# ELP2, Elongator complex protein 2, Arabidopsis thaliana [F4I1S7]

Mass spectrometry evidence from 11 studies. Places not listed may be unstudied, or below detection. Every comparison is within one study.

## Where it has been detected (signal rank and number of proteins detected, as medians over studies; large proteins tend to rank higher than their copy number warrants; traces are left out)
  mature pollen | #2600 of 3700 (1 study)
  root | #3500 of 6600 (5 studies, 1600 to 4100)
  cultured cells | #3200 of 5100 (2 studies, 2400 to 4000)
  cell suspension culture | #3300 of 4800 (1 study)

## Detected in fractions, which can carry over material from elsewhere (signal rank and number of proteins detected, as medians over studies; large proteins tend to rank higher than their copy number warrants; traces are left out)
  cell suspension culture, soluble fraction | #1700 of 6000 (1 study)

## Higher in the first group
  phosphate vs phosphate-starved — Arabidopsis thaliana suspension cell cultures — 1.6x (n=4)

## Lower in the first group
  carbon starvation vs control with carbon, in atg7 knockout — Arabidopsis thaliana plants — 1.7x (n=4)